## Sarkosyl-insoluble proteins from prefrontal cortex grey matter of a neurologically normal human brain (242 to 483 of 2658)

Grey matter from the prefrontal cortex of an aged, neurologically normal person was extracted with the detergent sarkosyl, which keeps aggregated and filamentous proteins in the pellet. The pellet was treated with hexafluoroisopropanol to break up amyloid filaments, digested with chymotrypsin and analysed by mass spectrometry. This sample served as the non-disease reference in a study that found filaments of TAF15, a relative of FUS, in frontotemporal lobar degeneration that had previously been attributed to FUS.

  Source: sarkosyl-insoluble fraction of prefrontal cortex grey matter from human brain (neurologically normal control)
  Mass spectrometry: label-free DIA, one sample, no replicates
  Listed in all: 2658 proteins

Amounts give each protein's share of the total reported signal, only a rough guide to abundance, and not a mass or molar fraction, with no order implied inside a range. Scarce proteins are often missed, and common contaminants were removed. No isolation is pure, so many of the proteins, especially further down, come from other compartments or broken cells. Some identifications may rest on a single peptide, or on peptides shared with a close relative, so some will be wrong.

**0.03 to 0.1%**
symbol	protein_name
ABHD11	sn-1-specific diacylglycerol lipase ABHD11
ACOT4	Peroxisomal succinyl-coenzyme A thioesterase
ACTR1A	Alpha-centractin
ACYP2	Acylphosphatase-2
ADARB1	Double-stranded RNA-specific editase 1
AGAP2	Arf-GAP with GTPase, ANK repeat and PH domain-containing protein 2
AIF1L	Allograft inflammatory factor 1-like
AK5	Adenylate kinase isoenzyme 5
AKT1	RAC-alpha serine/threonine-protein kinase
ANKS1B	Ankyrin repeat and sterile alpha motif domain-containing protein 1B
AP3B2	AP-3 complex subunit beta-2
APOD	Apolipoprotein D
ARFGAP1	ADP-ribosylation factor GTPase-activating protein 1
ARL1	ADP-ribosylation factor-like protein 1
ARL2	ADP-ribosylation factor-like protein 2
ARL8B	ADP-ribosylation factor-like protein 8B
ARPC2	Actin-related protein 2/3 complex subunit 2
ARPC3	Actin-related protein 2/3 complex subunit 3
ATP2B1	Plasma membrane calcium-transporting ATPase 1
ATP5F1C	ATP synthase F(1) complex subunit gamma, mitochondrial
ATP6V0C	V-type proton ATPase 16 kDa proteolipid subunit c
ATP6V0E2	V-type proton ATPase subunit e 2
ATP6V1A	V-type proton ATPase catalytic subunit A
ATPAF1	ATP synthase mitochondrial F1 complex assembly factor 1
B3GNT9	UDP-GlcNAc:betaGal beta-1,3-N-acetylglucosaminyltransferase 9
BCAN	Brevican core protein
BRSK1	Serine/threonine-protein kinase BRSK1
C1orf202	Uncharacterized protein C1orf202
C6orf136	Uncharacterized protein C6orf136
CAMK1D	Calcium/calmodulin-dependent protein kinase type 1D
CAP2	Adenylyl cyclase-associated protein 2
CBR1	Carbonyl reductase [NADPH] 1
CDK15	Cyclin-dependent kinase 15
CDK18	Cyclin-dependent kinase 18
CELF2	CUGBP Elav-like family member 2
CHDH	Choline dehydrogenase, mitochondrial
CIT	Citron Rho-interacting kinase
CMAS	N-acylneuraminate cytidylyltransferase
COQ9	Ubiquinone biosynthesis protein COQ9, mitochondrial
COTL1	Coactosin-like protein
COX5B	Cytochrome c oxidase subunit 5B, mitochondrial
CPEB3	Cytoplasmic polyadenylation element-binding protein 3
CRAT	Carnitine O-acetyltransferase
CRMP1	Dihydropyrimidinase-related protein 1
CYB5R3	NADH-cytochrome b5 reductase 3
CYLD	Ubiquitin carboxyl-terminal hydrolase CYLD
DDX5	Probable ATP-dependent RNA helicase DDX5
DGKB	Diacylglycerol kinase beta
DLAT	Dihydrolipoyllysine-residue acetyltransferase component of pyruvate dehydrogenase complex, mitochondrial
DLGAP1	Disks large-associated protein 1
DNAH9	Dynein axonemal heavy chain 9
DNAJC6	Auxilin
DNM2	Dynamin-2
DUSP3	Dual specificity protein phosphatase 3
DYNLL1	Dynein light chain 1, cytoplasmic
ECHS1	Enoyl-CoA hydratase, mitochondrial
EEF1AKMT2	EEF1A lysine methyltransferase 2
ELAVL3	ELAV-like protein 3
ELOB	Elongin-B
FBL	rRNA 2'-O-methyltransferase fibrillarin
FBLL1	RNA 2'-O-methyltransferase FBLL1
FKBP4	Peptidyl-prolyl cis-trans isomerase FKBP4
FKTN	Ribitol-5-phosphate transferase FKTN
FSIP1	Fibrous sheath-interacting protein 1
GABRB2	Gamma-aminobutyric acid receptor subunit beta-2
GFM1	Elongation factor G, mitochondrial
GLRX5	Glutaredoxin-related protein 5, mitochondrial
GLUL	Glutamine synthetase
GNAZ	Guanine nucleotide-binding protein G(z) subunit alpha
GNL1	Guanine nucleotide-binding protein-like 1
GPI	Glucose-6-phosphate isomerase
GRIPAP1	GRIP1-associated protein 1
GSN	Gelsolin
GUF1	Translation factor GUF1, mitochondrial
H2BC12/H2BC11/H2BC17/…	Histone H2B type 1-K
H3-3A	Histone H3.3
HK1	Hexokinase-1
HNRNPF	Heterogeneous nuclear ribonucleoprotein F
HNRNPLL	Heterogeneous nuclear ribonucleoprotein L-like
HSD17B10	3-hydroxyacyl-CoA dehydrogenase type-2
IGKC	Immunoglobulin kappa constant
IQSEC1	IQ motif and SEC7 domain-containing protein 1
ISCA1	Iron-sulfur cluster assembly 1 homolog, mitochondrial
IVD	Isovaleryl-CoA dehydrogenase, mitochondrial
KHDRBS3	KH domain-containing, RNA-binding, signal transduction-associated protein 3
KYAT3	Kynurenine--oxoglutarate transaminase 3
LONP2	Lon protease homolog 2, peroxisomal
LRPPRC	Leucine-rich PPR motif-containing protein, mitochondrial
MAB21L3	Protein mab-21-like 3
MAL	Myelin and lymphocyte protein
MAPK3	Mitogen-activated protein kinase 3
MCCC1	Methylcrotonoyl-CoA carboxylase subunit alpha, mitochondrial
MOBP	Myelin-associated oligodendrocyte basic protein
MT-CO2	Cytochrome c oxidase subunit 2
MT-ND1	NADH-ubiquinone oxidoreductase chain 1
MTIF2	Translation initiation factor IF-2, mitochondrial
NCKIPSD	NCK-interacting protein with SH3 domain
NCL	Nucleolin
NDUFA4	Cytochrome c oxidase subunit NDUFA4
NDUFA9	NADH dehydrogenase [ubiquinone] 1 alpha subcomplex subunit 9, mitochondrial
NDUFB4	NADH dehydrogenase [ubiquinone] 1 beta subcomplex subunit 4
NDUFS7	NADH dehydrogenase [ubiquinone] iron-sulfur protein 7, mitochondrial
NGEF	Ephexin-1
OAT	Ornithine aminotransferase, mitochondrial
OGT	UDP-N-acetylglucosamine--peptide N-acetylglucosaminyltransferase 110 kDa subunit
OTUB1	Ubiquitin thioesterase OTUB1
PABPN1	Polyadenylate-binding protein 2
PCBP1	Poly(rC)-binding protein 1
PDE2A	cGMP-dependent 3',5'-cyclic phosphodiesterase
PDHA1	Pyruvate dehydrogenase E1 component subunit alpha, somatic form, mitochondrial
PDHB	Pyruvate dehydrogenase E1 component subunit beta, mitochondrial
PDP1	[Pyruvate dehydrogenase [acetyl-transferring]]-phosphatase 1, mitochondrial
PEA15	Astrocytic phosphoprotein PEA-15
PFKL	ATP-dependent 6-phosphofructokinase, liver type
PFKP	ATP-dependent 6-phosphofructokinase, platelet type
PGBD5	PiggyBac transposable element-derived protein 5
PGRMC1	Membrane-associated progesterone receptor component 1
PHB2	Prohibitin-2
PHYHIPL	Phytanoyl-CoA hydroxylase-interacting protein-like
PIN1	Peptidyl-prolyl cis-trans isomerase NIMA-interacting 1
PLEC	Plectin
POLDIP2	Polymerase delta-interacting protein 2
PPP2CA	Serine/threonine-protein phosphatase 2A catalytic subunit alpha isoform
PPP2R2A	Serine/threonine-protein phosphatase 2A 55 kDa regulatory subunit B alpha isoform
PRDX5	Peroxiredoxin-5, mitochondrial
PRDX6	Peroxiredoxin-6
PRKAR2B	cAMP-dependent protein kinase type II-beta regulatory subunit
PRNP	Major prion protein
PTCH1	Protein patched homolog 1
PTGR3	Prostaglandin reductase 3
PTPA	Serine/threonine-protein phosphatase 2A activator
RAB14	Ras-related protein Rab-14
RAB35	Ras-related protein Rab-35
RAB5C	Ras-related protein Rab-5C
RAPGEF4	Rap guanine nucleotide exchange factor 4
RBFOX1	RNA binding protein fox-1 homolog 1
RBFOX3	RNA binding protein fox-1 homolog 3
RHEB	GTP-binding protein Rheb
RPL18	Large ribosomal subunit protein eL18
RPL18A	Large ribosomal subunit protein eL20
RPL27	Large ribosomal subunit protein eL27
RPL6	Large ribosomal subunit protein eL6
RPS11	Small ribosomal subunit protein uS17
SDHA	Succinate dehydrogenase [ubiquinone] flavoprotein subunit, mitochondrial
SEC22B	Vesicle-trafficking protein SEC22b
SEPTIN7	Septin-7
SHANK3	SH3 and multiple ankyrin repeat domains protein 3
SLC1A2	Excitatory amino acid transporter 2
SLC25A3	Solute carrier family 25 member 3
SLC25A5	ADP/ATP translocase 2
SLC25A6	ADP/ATP translocase 3
SLC30A9	Proton-coupled zinc antiporter SLC30A9, mitochondrial
SNTA1	Alpha-1-syntrophin
SNX17	Sorting nexin-17
SON	Protein SON
SRC	Proto-oncogene tyrosine-protein kinase Src
SSBP1	Single-stranded DNA-binding protein, mitochondrial
SUPT16H	FACT complex subunit SPT16
SYT12	Synaptotagmin-12
THNSL1	Threonine synthase-like 1
TMEM132A	Transmembrane protein 132A
TNR	Tenascin-R
TRA2B	Transformer-2 protein homolog beta
TRIP11	Thyroid receptor-interacting protein 11
TXNRD2	Thioredoxin reductase 2, mitochondrial
UBA1	Ubiquitin-like modifier-activating enzyme 1
VCAN	Versican core protein
VPS29	Vacuolar protein sorting-associated protein 29
WARS2	Tryptophan--tRNA ligase, mitochondrial
WDR47	WD repeat-containing protein 47
WIPI2	WD repeat domain phosphoinositide-interacting protein 2
YWHAE	14-3-3 protein epsilon
YWHAQ	14-3-3 protein theta
ZNF211	Zinc finger protein 211

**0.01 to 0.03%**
gene_name	name
AARS1	Alanine--tRNA ligase, cytoplasmic
ADAP1	Arf-GAP with dual PH domain-containing protein 1
AK1	Adenylate kinase isoenzyme 1
ARHGAP1	Rho GTPase-activating protein 1
ARL3	ADP-ribosylation factor-like protein 3
CDC42BPB	Serine/threonine-protein kinase MRCK beta
CLVS2	Clavesin-2
COQ8A	Atypical kinase COQ8A, mitochondrial
CORO2B	Coronin-2B
CRK	Adapter molecule crk
CRKL	Crk-like protein
CRTC1	CREB-regulated transcription coactivator 1
DAB2IP	Disabled homolog 2-interacting protein
DCLK1	Serine/threonine-protein kinase DCLK1
DGKQ	Diacylglycerol kinase theta
DIRAS1	GTP-binding protein Di-Ras1
DLG2	Disks large homolog 2
DSTN	Destrin
EBF4	Transcription factor COE4
ELOC	Elongin-C
FASN	Fatty acid synthase
GLUD1	Glutamate dehydrogenase 1, mitochondrial
GNA11	Guanine nucleotide-binding protein subunit alpha-11
GNAS	Guanine nucleotide-binding protein G(s) subunit alpha isoforms XLas
GSTM3	Glutathione S-transferase Mu 3
HADHA	Trifunctional enzyme subunit alpha, mitochondrial
IBA57	Iron-sulfur cluster assembly factor IBA57, mitochondrial
IDH3A	Isocitrate dehydrogenase [NAD] subunit alpha, mitochondrial
KIAA0513	Uncharacterized protein KIAA0513
KRT19	Keratin, type I cytoskeletal 19
MAP1B	Microtubule-associated protein 1B
MAPK10	Mitogen-activated protein kinase 10
MFN2	Mitofusin-2
MOG	Myelin-oligodendrocyte glycoprotein
MT-CO3	Cytochrome c oxidase subunit 3
MT-CYB	Cytochrome b
MT-ND6	NADH-ubiquinone oxidoreductase chain 6
NAMPT	Nicotinamide phosphoribosyltransferase
NARS2	Asparaginyl-tRNA synthetase
NCK2	Cytoplasmic protein NCK2
NDUFA2	NADH dehydrogenase [ubiquinone] 1 alpha subcomplex subunit 2
NECAP1	Adaptin ear-binding coat-associated protein 1
NIPSNAP2	Protein NipSnap homolog 2
NOVA1	RNA-binding protein Nova-1
PALS2	Protein PALS2
PARS2	Probable proline--tRNA ligase, mitochondrial
PPOX	Protoporphyrinogen oxidase
PRKN	E3 ubiquitin-protein ligase parkin
PSMA5	Proteasome subunit alpha type-5
PYGB	Glycogen phosphorylase, brain form
RALY	RNA-binding protein Raly
RPH3A	Rabphilin-3A
RPL11	Large ribosomal subunit protein uL5
RPS18	Small ribosomal subunit protein uS13
SLC17A7	Vesicular glutamate transporter 1
SPRYD4	SPRY domain-containing protein 4
STAT1	Signal transducer and activator of transcription 1-alpha/beta
STK39	STE20/SPS1-related proline-alanine-rich protein kinase
SUPV3L1	ATP-dependent RNA helicase SUPV3L1, mitochondrial
SYN3	Synapsin-3
TIMM44	Mitochondrial import inner membrane translocase subunit TIM44
TPPP	Tubulin polymerization-promoting protein
TUBA8	Tubulin alpha-8 chain
TXNL1	Thioredoxin-like protein 1
UPF1	Regulator of nonsense transcripts 1
USP11	Ubiquitin carboxyl-terminal hydrolase 11
USP5	Ubiquitin carboxyl-terminal hydrolase 5
VPS26B	Vacuolar protein sorting-associated protein 26B